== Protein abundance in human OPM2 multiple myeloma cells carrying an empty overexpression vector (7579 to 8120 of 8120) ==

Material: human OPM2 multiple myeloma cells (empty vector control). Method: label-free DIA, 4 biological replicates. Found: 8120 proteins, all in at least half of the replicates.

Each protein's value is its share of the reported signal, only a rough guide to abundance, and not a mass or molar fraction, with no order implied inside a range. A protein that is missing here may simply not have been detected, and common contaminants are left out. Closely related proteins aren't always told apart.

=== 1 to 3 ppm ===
  AASS – Alpha-aminoadipic semialdehyde synthase, mitochondrial
  ACTR3B – Actin-related protein 3B
  ADPRM – Manganese-dependent ADP-ribose/CDP-alcohol diphosphatase
  AGBL1 – Cytosolic carboxypeptidase 4
  AKR1D1 – Aldo-keto reductase family 1 member D1
  ALG3 – Dol-P-Man:Man(5)GlcNAc(2)-PP-Dol alpha-1,3-mannosyltransferase
  AMOTL1 – Angiomotin-like protein 1
  ANKRD26 – Ankyrin repeat domain-containing protein 26
  APBA1 – Amyloid-beta A4 precursor protein-binding family A member 1
  ARFGEF3 – Brefeldin A-inhibited guanine nucleotide-exchange protein 3
  ARHGAP25 – Rho GTPase-activating protein 25
  ARHGAP31 – Rho GTPase-activating protein 31
  ASH1L – Histone-lysine N-methyltransferase ASH1L
  ASNSD1 – Asparagine synthetase domain-containing protein 1
  ASXL1 – Polycomb group protein ASXL1
  ATP11A – Phospholipid-transporting ATPase IH
  B4GAT1 – Beta-1,4-glucuronyltransferase 1
  BBC3 – Bcl-2-binding component 3, isoforms 1/2
  BBS2 – BBSome complex member BBS2
  BCL6 – B-cell lymphoma 6 protein
  BDP1 – Transcription factor TFIIIB component B'' homolog
  BMP1 – Bone morphogenetic protein 1
  BRCA2 – Breast cancer type 2 susceptibility protein
  BRWD1 – Bromodomain and WD repeat-containing protein 1
  BTBD10 – BTB/POZ domain-containing protein 10
  BTG2 – Protein BTG2
  C6orf136 – Uncharacterized protein C6orf136
  C6orf89 – Bombesin receptor-activated protein C6orf89
  CCDC14 – Coiled-coil domain-containing protein 14
  CCDC15 – Coiled-coil domain-containing protein 15
  CCDC82 – Coiled-coil domain-containing protein 82
  CCNL2 – Cyclin-L2
  CCPG1 – Cell cycle progression protein 1
  CCSAP – Centriole, cilia and spindle-associated protein
  CEP120 – Centrosomal protein of 120 kDa
  CEP128 – Centrosomal protein of 128 kDa
  CEP68 – Centrosomal protein of 68 kDa
  CEP72 – Centrosomal protein of 72 kDa
  CEP95 – Centrosomal protein of 95 kDa
  CFAP418 – Cilia- and flagella-associated protein 418
  CHN2 – Beta-chimaerin
  CHST14 – Carbohydrate sulfotransferase 14
  CHST3 – Carbohydrate sulfotransferase 3
  CNOT8 – CCR4-NOT transcription complex subunit 8
  CNTRL – Centriolin
  COQ10B – Coenzyme Q-binding protein COQ10 homolog B, mitochondrial
  COQ8B – Atypical kinase COQ8B, mitochondrial
  CRACD – Capping protein-inhibiting regulator of actin dynamics
  CRYAB – Alpha-crystallin B chain
  CSNK1G1 – Casein kinase I isoform gamma-1
  CSNK1G2 – Casein kinase I isoform gamma-2
  CTTNBP2 – Cortactin-binding protein 2
  CUL7 – Cullin-7
  CYTL1 – Cytokine-like protein 1
  DAPK1 – Death-associated protein kinase 1
  DGCR6L – Protein DGCR6L
  DIP2A – Disco-interacting protein 2 homolog A
  DNAJC25 – DnaJ homolog subfamily C member 25
  DNAJC5 – DnaJ homolog subfamily C member 5
  DPY19L3 – Protein C-mannosyl-transferase DPY19L3
  DTNB – Dystrobrevin beta
  DTX2 – Probable E3 ubiquitin-protein ligase DTX2
  DYNC2I1 – Cytoplasmic dynein 2 intermediate chain 1
  E2F2 – Transcription factor E2F2
  EEF2KMT – Protein-lysine N-methyltransferase EEF2KMT
  EFCAB14 – EF-hand calcium-binding domain-containing protein 14
  EFEMP1 – EGF-containing fibulin-like extracellular matrix protein 1
  ERC2 – ERC protein 2
  EXT2 – Exostosin-2
  FAM219A – Protein FAM219A
  FAM241A – Uncharacterized protein FAM241A
  FANCA – Fanconi anemia group A protein
  FCMR – Immunoglobulin mu Fc receptor
  FOSL2 – Fos-related antigen 2
  FOXM1 – Forkhead box protein M1
  GAREM1 – GRB2-associated and regulator of MAPK protein 1
  GGT7 – Glutathione hydrolase 7
  GKAP1 – G kinase-anchoring protein 1
  GLMP – Glycosylated lysosomal membrane protein
  GREB1 – Protein GREB1
  HABP4 – Intracellular hyaluronan-binding protein 4
  HBP1 – HMG box-containing protein 1
  HINFP – Histone H4 transcription factor
  HLA-DQA1 – HLA class II histocompatibility antigen, DQ alpha 1 chain
  HNF4G – Hepatocyte nuclear factor 4-gamma
  HNRNPA1L2 – Heterogeneous nuclear ribonucleoprotein A1-like 2
  HOMER2 – Homer protein homolog 2
  HOOK2 – Protein Hook homolog 2
  HTD2 – Hydroxyacyl-thioester dehydratase type 2, mitochondrial
  IFT81 – Intraflagellar transport protein 81 homolog
  IGFBPL1 – Insulin-like growth factor-binding protein-like 1
  IRF6 – Interferon regulatory factor 6
  ITPKC – Inositol-trisphosphate 3-kinase C
  JAG2 – Protein jagged-2
  JARID2 – Protein Jumonji
  KANK2 – KN motif and ankyrin repeat domain-containing protein 2
  KAT6B – Histone acetyltransferase KAT6B
  KCTD2 – BTB/POZ domain-containing protein KCTD2
  KDM6B – Lysine-specific demethylase 6B
  KIAA0513 – Uncharacterized protein KIAA0513
  KIF5A – Kinesin heavy chain isoform 5A
  KLHDC10 – Kelch domain-containing protein 10
  KLHL9 – Kelch-like protein 9
  KMT5A – N-lysine methyltransferase KMT5A
  KPNA5 – Importin subunit alpha-6
  LAMA2 – Laminin subunit alpha-2
  LAMC1 – Laminin subunit gamma-1
  LBHD1 – LBH domain-containing protein 1
  LCAT – Phosphatidylcholine-sterol acyltransferase
  LLGL2 – LLGL scribble cell polarity complex component 2
  LPL – Lipoprotein lipase
  MAGEH1 – Melanoma-associated antigen H1
  MAP1B – Microtubule-associated protein 1B
  MARCHF6 – E3 ubiquitin-protein ligase MARCHF6
  MAST2 – Microtubule-associated serine/threonine-protein kinase 2
  MBLAC1 – Metallo-beta-lactamase domain-containing protein 1
  MBNL2 – Muscleblind-like protein 2
  MBOAT2 – Membrane-bound glycerophospholipid O-acyltransferase 2
  MBTPS1 – Membrane-bound transcription factor site-1 protease
  MCPH1 – Microcephalin
  MEF2B – Myocyte-specific enhancer factor 2B
  MEGF9 – Multiple epidermal growth factor-like domains protein 9
  MEX3B – RNA-binding protein MEX3B
  MGAT5 – Alpha-1,6-mannosylglycoprotein 6-beta-N-acetylglucosaminyltransferase A
  MIB2 – E3 ubiquitin-protein ligase MIB2
  MIER3 – Mesoderm induction early response protein 3
  MINDY2 – Ubiquitin carboxyl-terminal hydrolase MINDY-2
  MLX – Max-like protein X
  MME – Neprilysin
  MPHOSPH9 – M-phase phosphoprotein 9
  MRS2 – Magnesium transporter MRS2 homolog, mitochondrial
  MTHFD2L – Bifunctional methylenetetrahydrofolate dehydrogenase/cyclohydrolase 2, mitochondrial
  MTMR4 – Phosphatidylinositol-3,5-bisphosphate 3-phosphatase MTMR4
  MTMR8 – Phosphatidylinositol-3,5-bisphosphate 3-phosphatase MTMR8
  MUC1 – Mucin-1
  MVB12B – Multivesicular body subunit 12B
  MX1 – Interferon-induced GTP-binding protein Mx1
  MYO1H – Unconventional myosin-Ih
  MYO9A – Unconventional myosin-IXa
  N4BP2L1 – NEDD4-binding protein 2-like 1
  NAIF1 – Nuclear apoptosis-inducing factor 1
  NAT9 – Alpha/beta-tubulin-N-acetyltransferase 9
  NBPF8 – NBPF family member NBPF8
  NDN – Necdin
  NECTIN3 – Nectin-3
  NEK4 – Serine/threonine-protein kinase Nek4
  NET1 – Neuroepithelial cell-transforming gene 1 protein
  NIN – Ninein
  NPL – N-acetylneuraminate lyase
  NRXN1 – Neurexin-1
  NT5C3B – 7-methylguanosine phosphate-specific 5'-nucleotidase
  OAZ1 – Ornithine decarboxylase antizyme 1
  OBSCN – Obscurin
  OSBPL6 – Oxysterol-binding protein-related protein 6
  OSBPL7 – Oxysterol-binding protein-related protein 7
  OTUD3 – OTU domain-containing protein 3
  PAAT – ATPase PAAT
  PARL – Presenilin-associated rhomboid-like protein, mitochondrial
  PARP12 – Protein mono-ADP-ribosyltransferase PARP12
  PBX3 – Pre-B-cell leukemia transcription factor 3
  PCED1B – PC-esterase domain-containing protein 1B
  PCNX3 – Pecanex-like protein 3
  PDIK1L – Serine/threonine-protein kinase PDIK1L
  PEX13 – Peroxisomal membrane protein PEX13
  PIGQ – Phosphatidylinositol N-acetylglucosaminyltransferase subunit Q
  PIK3C2B – Phosphatidylinositol 4-phosphate 3-kinase C2 domain-containing subunit beta
  PKIG – cAMP-dependent protein kinase inhibitor gamma
  PLCD1 – 1-phosphatidylinositol 4,5-bisphosphate phosphodiesterase delta-1
  PLCL1 – Inactive phospholipase C-like protein 1
  PLTP – Phospholipid transfer protein
  POC1B – POC1 centriolar protein homolog B
  POU2F2 – POU domain, class 2, transcription factor 2
  PPIP5K1 – Inositol hexakisphosphate and diphosphoinositol-pentakisphosphate kinase 1
  PPP1R13B – Apoptosis-stimulating of p53 protein 1
  PPP2R2C – Protein phosphatase 2 regulatory subunit Bgamma
  PRB1 – Basic salivary proline-rich protein 1
  PRDM12 – PR domain zinc finger protein 12
  PRPF40B – Pre-mRNA-processing factor 40 homolog B
  PTPN18 – Tyrosine-protein phosphatase non-receptor type 18
  PTPN22 – Tyrosine-protein phosphatase non-receptor type 22
  RCN3 – Reticulocalbin-3
  RELN – Reelin
  RGL1 – Ral guanine nucleotide dissociation stimulator-like 1
  RGS19 – Regulator of G-protein signaling 19
  RMDN2 – Regulator of microtubule dynamics protein 2
  RNF166 – E3 ubiquitin-protein ligase RNF166
  RPL37 – Large ribosomal subunit protein eL37
  RPUSD1 – RNA pseudouridylate synthase domain-containing protein 1
  RUNX1T1 – Protein CBFA2T1
  S100A9 – Protein S100-A9
  SARAF – Store-operated calcium entry-associated regulatory factor
  SATB2 – DNA-binding protein SATB2
  SCAP – Sterol regulatory element-binding protein cleavage-activating protein
  SCMH1 – Polycomb protein SCMH1
  SDHAF1 – Succinate dehydrogenase assembly factor 1, mitochondrial
  SDHC – Succinate dehydrogenase cytochrome b560 subunit, mitochondrial
  SEMA4A – Semaphorin-4A
  SENP2 – Sentrin-specific protease 2
  SEPTIN5 – Septin-5
  SETD5 – Histone-lysine N-methyltransferase SETD5
  SETD6 – N-lysine methyltransferase SETD6
  SH3PXD2A – SH3 and PX domain-containing protein 2A
  SIPA1 – Signal-induced proliferation-associated protein 1
  SLC12A6 – Solute carrier family 12 member 6
  SLC25A44 – Solute carrier family 25 member 44
  SLC27A2 – Long-chain fatty acid transport protein 2
  SLC2A5 – Solute carrier family 2, facilitated glucose transporter member 5
  SLC35F2 – Solute carrier family 35 member F2
  SLC39A7 – Zinc transporter SLC39A7
  SLC47A1 – Multidrug and toxin extrusion protein 1
  SLC7A2 – Cationic amino acid transporter 2
  SMPD2 – Sphingomyelin phosphodiesterase 2
  SMYD2 – N-lysine methyltransferase SMYD2
  SNAPC1 – snRNA-activating protein complex subunit 1
  SNX14 – Sorting nexin-14
  SNX24 – Sorting nexin-24
  SOCS2 – Suppressor of cytokine signaling 2
  SOX12 – Transcription factor SOX-12
  SP4 – Transcription factor Sp4
  SPATA2 – Spermatogenesis-associated protein 2
  SPINK2 – Serine protease inhibitor Kazal-type 2
  SREBF2 – Sterol regulatory element-binding protein 2
  SSX1 – Protein SSX1
  STX3 – Syntaxin-3
  STXBP4 – Syntaxin-binding protein 4
  SULF1 – Extracellular sulfatase Sulf-1
  SYNGR1 – Synaptogyrin-1
  TAFAZZIN – Tafazzin
  TANC1 – Protein TANC1
  TCL1A – T-cell leukemia/lymphoma protein 1A
  TCN2 – Transcobalamin-2
  TEAD4 – Transcriptional enhancer factor TEF-3
  TEPSIN – AP-4 complex accessory subunit Tepsin
  TET2 – Methylcytosine dioxygenase TET2
  TICAM1 – TIR domain-containing adapter molecule 1
  TMEM120A – Transmembrane protein 120A
  TMEM143 – Transmembrane protein 143
  TMEM14C – Transmembrane protein 14C
  TMEM245 – Transmembrane protein 245
  TNFSF13 – Tumor necrosis factor ligand superfamily member 13
  TNRC6C – Trinucleotide repeat-containing gene 6C protein
  TPBG – Trophoblast glycoprotein
  TPST1 – Protein-tyrosine sulfotransferase 1
  TRAF4 – TNF receptor-associated factor 4
  TRIM36 – E3 ubiquitin-protein ligase TRIM36
  TRIM8 – E3 ubiquitin-protein ligase TRIM8
  TRPC4AP – Short transient receptor potential channel 4-associated protein
  TRPS1 – Zinc finger transcription factor Trps1
  TSPO – Translocator protein
  TTC21B – Tetratricopeptide repeat protein 21B
  UBA7 – Ubiquitin-like modifier-activating enzyme 7
  UBE3D – E3 ubiquitin-protein ligase E3D
  UBXN2A – UBX domain-containing protein 2A
  UGGT2 – UDP-glucose:glycoprotein glucosyltransferase 2
  UNKL – Putative E3 ubiquitin-protein ligase UNKL
  USP51 – Ubiquitin carboxyl-terminal hydrolase 51
  USP53 – Ubiquitin carboxyl-terminal hydrolase 53
  VANGL1 – Vang-like protein 1
  VLDLR – Very low-density lipoprotein receptor
  VPS54 – Vacuolar protein sorting-associated protein 54
  WASL – Actin nucleation-promoting factor WASL
  WHR1 – Winged helix repair factor 1
  YJU2B – Probable splicing factor YJU2B
  ZBED6 – Zinc finger BED domain-containing protein 6
  ZC3H3 – Zinc finger CCCH domain-containing protein 3
  ZDHHC7 – Palmitoyltransferase ZDHHC7
  ZNF135 – Zinc finger protein 135
  ZNF224 – Zinc finger protein 224
  ZNF250 – Zinc finger protein 250
  ZNF264 – Zinc finger protein 264
  ZNF267 – Zinc finger protein 267
  ZNF296 – Zinc finger protein 296
  ZNF3 – Zinc finger protein 3
  ZNF343 – Zinc finger protein 343
  ZNF407 – Zinc finger protein 407
  ZNF526 – Zinc finger protein 526
  ZNF564 – Zinc finger protein 564
  ZNF646 – Zinc finger protein 646
  ZNF664 – Zinc finger protein 664
  ZNF696 – Zinc finger protein 696
  ZNF76 – Zinc finger protein 76
  ZNF791 – Zinc finger protein 791
  ZNF836 – Zinc finger protein 836
  ZXDA – Zinc finger X-linked protein ZXDA

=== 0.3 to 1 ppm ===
  ABI3BP – Target of Nesh-SH3
  ADCY3 – Adenylate cyclase type 3
  ADIPOR1 – Adiponectin receptor protein 1
  AHI1 – Jouberin
  AK1 – Adenylate kinase isoenzyme 1
  AKIP1 – A-kinase-interacting protein 1
  ALG14 – UDP-N-acetylglucosamine transferase subunit ALG14
  ALOX5 – Polyunsaturated fatty acid 5-lipoxygenase
  AMDHD1 – Probable imidazolonepropionase
  AMY1B/AMY1C/AMY1A – Alpha-amylase 1B
  ANAPC13 – Anaphase-promoting complex subunit 13
  ANKRD46 – Ankyrin repeat domain-containing protein 46
  APBB1 – Amyloid beta precursor protein binding family B member 1
  APBB2 – Amyloid beta precursor protein binding family B member 2
  ARHGAP32 – Rho GTPase-activating protein 32
  ARHGEF3 – Rho guanine nucleotide exchange factor 3
  ARL13B – ADP-ribosylation factor-like protein 13B
  ARV1 – Protein ARV1
  ATF7IP2 – Activating transcription factor 7-interacting protein 2
  ATG4D – Cysteine protease ATG4D
  ATXN7L2 – Ataxin-7-like protein 2
  BCL2L12 – Bcl-2-like protein 12
  BCL9L – B-cell CLL/lymphoma 9-like protein
  BLTP1 – Bridge-like lipid transfer protein family member 1
  BORA – Protein aurora borealis
  C2orf68 – UPF0561 protein C2orf68
  C2orf88 – Small membrane A-kinase anchor protein
  C9orf85 – Uncharacterized protein C9orf85
  CABLES2 – CDK5 and ABL1 enzyme substrate 2
  CACNA2D1 – Voltage-dependent calcium channel subunit alpha-2/delta-1
  CADPS – Calcium-dependent secretion activator 1
  CARD8 – Caspase recruitment domain-containing protein 8
  CBFA2T2 – Protein CBFA2T2
  CDC42BPB – Serine/threonine-protein kinase MRCK beta
  CDIN1 – CDAN1-interacting nuclease 1
  CDKL5 – Cyclin-dependent kinase-like 5
  CENPW – Centromere protein W
  CEP164 – Centrosomal protein of 164 kDa
  CERK – Ceramide kinase
  CFLAR – CASP8 and FADD-like apoptosis regulator
  CHST11 – Carbohydrate sulfotransferase 11
  COA8 – Cytochrome c oxidase assembly factor 8
  COL1A2 – Collagen alpha-2(I) chain
  CPLX1 – Complexin-1
  CXCR4 – C-X-C chemokine receptor type 4
  DDX60 – Probable ATP-dependent RNA helicase DDX60
  DEPDC1 – DEP domain-containing protein 1A
  DHRSX – Polyprenol dehydrogenase
  DMWD – Dystrophia myotonica WD repeat-containing protein
  DNAJC12 – DnaJ homolog subfamily C member 12
  DOCK6 – Dedicator of cytokinesis protein 6
  DOLPP1 – Dolichyldiphosphatase 1
  DOP1A – Protein DOP1A
  DOP1B – Protein DOP1B
  DSC2 – Desmocollin-2
  DUS4L – tRNA-dihydrouridine(20a/20b) synthase [NAD(P)+]-like
  DVL1 – Segment polarity protein dishevelled homolog DVL-1
  E2F7 – Transcription factor E2F7
  E4F1 – Transcription factor E4F1
  EFNA5 – Ephrin-A5
  ERG28 – Ergosterol biosynthetic protein 28 homolog
  ERO1B – ERO1-like protein beta
  ESRP2 – Epithelial splicing regulatory protein 2
  F2R – Proteinase-activated receptor 1
  F8 – Coagulation factor VIII
  FAM156A – Protein FAM156A/FAM156B
  FAM210B – Protein FAM210B, mitochondrial
  FAM83B – Protein FAM83B
  FBXL7 – F-box/LRR-repeat protein 7
  FBXW7 – F-box/WD repeat-containing protein 7
  FCRL2 – Fc receptor-like protein 2
  FDXACB1 – Ferredoxin-fold anticodon-binding domain-containing protein 1
  FGF2 – Fibroblast growth factor 2
  FRAT2 – GSK-3-binding protein FRAT2
  GBP5 – Guanylate-binding protein 5
  GCSAM – Germinal center-associated signaling and motility protein
  GDPD1 – Lysophospholipase D GDPD1
  GGCX – Vitamin K-dependent gamma-carboxylase
  GLIS2 – Zinc finger protein GLIS2
  GSDME – Gasdermin-E
  HACE1 – E3 ubiquitin-protein ligase HACE1
  HAPSTR1 – HUWE1-associated protein modifying stress responses 1
  HERPUD2 – Homocysteine-responsive endoplasmic reticulum-resident ubiquitin-like domain member 2 protein
  HPS1 – BLOC-3 complex member HPS1
  HSPA12A – Heat shock 70 kDa protein 12A
  IDNK – Probable gluconokinase
  IFRD1 – Interferon-related developmental regulator 1
  IL27RA – Interleukin-27 receptor subunit alpha
  KATNBL1 – KATNB1-like protein 1
  KIAA1586 – E3 SUMO-protein ligase KIAA1586
  KIAA2012 – Uncharacterized protein KIAA2012
  KIZ – Centrosomal protein kizuna
  LGALS9 – Galectin-9
  LRP6 – Low-density lipoprotein receptor-related protein 6
  LRRCC1 – Leucine-rich repeat and coiled-coil domain-containing protein 1
  LSM11 – U7 snRNA-associated Sm-like protein LSm11
  LTO1 – Protein LTO1 homolog
  LYSMD3 – LysM and putative peptidoglycan-binding domain-containing protein 3
  MARK1 – Serine/threonine-protein kinase MARK1
  MFAP2 – Microfibrillar-associated protein 2
  MSANTD7 – Myb/SANT-like DNA-binding domain-containing protein 7
  MSRB3 – Methionine-R-sulfoxide reductase B3
  MXD4 – Max dimerization protein 4
  NAT14 – Probable N-acetyltransferase 14
  NOL4L – Nucleolar protein 4 like
  NR1H2 – Oxysterols receptor LXR-beta
  NR2F2 – COUP transcription factor 2
  ORM1 – Alpha-1-acid glycoprotein 1
  PAIP2B – Polyadenylate-binding protein-interacting protein 2B
  PALS1 – Protein PALS1
  PARP8 – Protein mono-ADP-ribosyltransferase PARP8
  PCGF3 – Polycomb group RING finger protein 3
  PEDS1 – Plasmanylethanolamine desaturase 1
  PEX12 – Peroxisome assembly protein 12
  PLEKHG4B – Pleckstrin homology domain-containing family G member 4B
  PLPP1 – Phospholipid phosphatase 1
  POF1B – Protein POF1B
  PPFIBP2 – Liprin-beta-2
  PPM1K – Protein phosphatase Mn(2+)-dependent 1K
  PPRC1 – Peroxisome proliferator-activated receptor gamma coactivator-related protein 1
  PRXL2B – Prostamide/prostaglandin F synthase
  PTPN13 – Tyrosine-protein phosphatase non-receptor type 13
  RAB11FIP5 – Rab11 family-interacting protein 5
  RAD51B – DNA repair protein RAD51 homolog 2
  RAD54L – DNA repair and recombination protein RAD54-like
  RASAL2 – Ras GTPase-activating protein nGAP
  RASSF3 – Ras association domain-containing protein 3
  RBM41 – RNA-binding protein 41
  RFLNB – Refilin-B
  RPGR – X-linked retinitis pigmentosa GTPase regulator
  SCRN1 – Secernin-1
  SEMA3E – Semaphorin-3E
  SFMBT1 – Scm-like with four MBT domains protein 1
  SFR1 – Swi5-dependent recombination DNA repair protein 1 homolog
  SFXN5 – Sideroflexin-5
  SGO2 – Shugoshin 2
  SH2D4B – SH2 domain-containing protein 4B
  SH3RF3 – E3 ubiquitin-protein ligase SH3RF3
  SHROOM1 – Protein Shroom1
  SIPA1L3 – Signal-induced proliferation-associated 1-like protein 3
  SLC18B1 – MFS-type transporter SLC18B1
  SLC27A3 – Long-chain fatty acid transport protein 3
  SLC35E2B – Solute carrier family 35 member E2B
  SLC35F6 – Solute carrier family 35 member F6
  SLC41A3 – Solute carrier family 41 member 3
  SLC43A2 – Large neutral amino acids transporter small subunit 4
  SLC4A4 – Electrogenic sodium bicarbonate cotransporter 1
  SLC6A6 – Sodium- and chloride-dependent taurine transporter
  SLITRK5 – SLIT and NTRK-like protein 5
  SMOX – Spermine oxidase
  SMPDL3A – Cyclic GMP-AMP phosphodiesterase SMPDL3A
  SNAPC5 – snRNA-activating protein complex subunit 5
  SOX2 – Transcription factor SOX-2
  SOX4 – Transcription factor SOX-4
  SPATA33 – Spermatogenesis-associated protein 33
  SPRY1 – Protein sprouty homolog 1
  ST3GAL5 – Lactosylceramide alpha-2,3-sialyltransferase
  ST7 – Suppressor of tumorigenicity 7 protein
  STAT4 – Signal transducer and activator of transcription 4
  STK35 – Serine/threonine-protein kinase 35
  SUCO – SUN domain-containing ossification factor
  SYBU – Syntabulin
  TAF11 – Transcription initiation factor TFIID subunit 11
  TBC1D31 – TBC1 domain family member 31
  TCEA2 – Transcription elongation factor A protein 2
  TCTN3 – Tectonic-3
  TFDP2 – Transcription factor Dp-2
  THEMIS2 – Protein THEMIS2
  TICRR – Treslin
  TMEM101 – Transmembrane protein 101
  TMEM102 – Transmembrane protein 102
  TMEM160 – Transmembrane protein 160
  TMTC3 – Protein O-mannosyl-transferase TMTC3
  TNFAIP2 – Tumor necrosis factor alpha-induced protein 2
  TNFAIP8L2 – Tumor necrosis factor alpha-induced protein 8-like protein 2
  TNFRSF13B – Tumor necrosis factor receptor superfamily member 13B
  TNFRSF14 – Tumor necrosis factor receptor superfamily member 14
  TNKS – Poly [ADP-ribose] polymerase tankyrase-1
  TNS4 – Tensin-4
  TOP1MT – DNA topoisomerase I, mitochondrial
  TP63 – Tumor protein 63
  TRIM3 – Tripartite motif-containing protein 3
  TRIM5 – Tripartite motif-containing protein 5
  TRPM7 – Transient receptor potential cation channel subfamily M member 7
  TTLL7 – Tubulin polyglutamylase TTLL7
  UBD – Ubiquitin D
  USP6NL – USP6 N-terminal-like protein
  WDR83OS – PAT complex subunit Asterix
  WDR90 – WD repeat-containing protein 90
  ZBED5 – Zinc finger BED domain-containing protein 5
  ZBTB32 – Zinc finger and BTB domain-containing protein 32
  ZEB2 – Zinc finger E-box-binding homeobox 2
  ZFYVE9 – Zinc finger FYVE domain-containing protein 9
  ZMYM6 – Zinc finger MYM-type protein 6
  ZNF134 – Zinc finger protein 134
  ZNF174 – Zinc finger protein 174
  ZNF185 – Zinc finger protein 185
  ZNF219 – Zinc finger protein 219
  ZNF268 – Zinc finger protein 268
  ZNF274 – Neurotrophin receptor-interacting factor homolog
  ZNF275 – Zinc finger protein 275
  ZNF335 – Zinc finger protein 335
  ZNF417 – Zinc finger protein 417
  ZNF462 – Zinc finger protein 462
  ZNF503 – Zinc finger protein 503
  ZNF576 – Zinc finger protein 576
  ZNF579 – Zinc finger protein 579
  ZNF586 – Zinc finger protein 586
  ZNF628 – Zinc finger protein 628
  ZNF669 – Zinc finger protein 669
  ZNF771 – Zinc finger protein 771
  ZRANB3 – DNA annealing helicase and endonuclease ZRANB3

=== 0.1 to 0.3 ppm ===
  AKAP6 – A-kinase anchor protein 6
  ALDH1A1 – Aldehyde dehydrogenase 1A1
  ANO8 – Anoctamin-8
  ANTXR2 – Anthrax toxin receptor 2
  ATP7B – Copper-transporting ATPase 2
  CDHR1 – Cadherin-related family member 1
  DCLRE1B – 5' exonuclease Apollo
  DGKD – Diacylglycerol kinase delta
  FOXP4 – Forkhead box protein P4
  GLYCTK – Glycerate kinase
  GRIP1 – Glutamate receptor-interacting protein 1
  HIPK2 – Homeodomain-interacting protein kinase 2
  KALRN – Kalirin
  LAMP5 – Lysosome-associated membrane glycoprotein 5
  MAPK6 – Mitogen-activated protein kinase 6
  NCOA4 – Nuclear receptor coactivator 4
  NRIP1 – Nuclear receptor-interacting protein 1
  PHLDB3 – Pleckstrin homology-like domain family B member 3
  PITX1 – Pituitary homeobox 1
  PTPRN2 – Receptor-type tyrosine-protein phosphatase N2
  RWDD3 – RWD domain-containing protein 3
  SERF2 – Small EDRK-rich factor 2
  SGPP1 – Sphingosine-1-phosphate phosphatase 1
  SHANK3 – SH3 and multiple ankyrin repeat domains protein 3
  SLC12A7 – Solute carrier family 12 member 7
  SLC66A2 – Solute carrier family 66 member 2
  TCEAL8 – Transcription elongation factor A protein-like 8
  TEX261 – Protein TEX261
  TMOD2 – Tropomodulin-2
  TP53INP1 – Tumor protein p53-inducible nuclear protein 1
  TRIM37 – E3 ubiquitin-protein ligase TRIM37
  WNT7B – Protein Wnt-7b
  ZFP1 – Zinc finger protein 1 homolog
  ZNF277 – Zinc finger protein 277
  ZNF391 – Zinc finger protein 391
  ZNF418 – Zinc finger protein 418
  ZNF618 – Zinc finger protein 618
  ZNF773 – Zinc finger protein 773
  ZNF784 – Zinc finger protein 784

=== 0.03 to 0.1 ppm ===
  PDE8A – High affinity cAMP-specific and IBMX-insensitive 3',5'-cyclic phosphodiesterase 8A
  PLEKHO1 – Pleckstrin homology domain-containing family O member 1
  TBC1D22B – TBC1 domain family member 22B
  ZNF124 – Zinc finger protein 124
  ZNF544 – Zinc finger protein 544
  ZNF552 – Zinc finger protein 552

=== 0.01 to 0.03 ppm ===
  ZBTB17 – Zinc finger and BTB domain-containing protein 17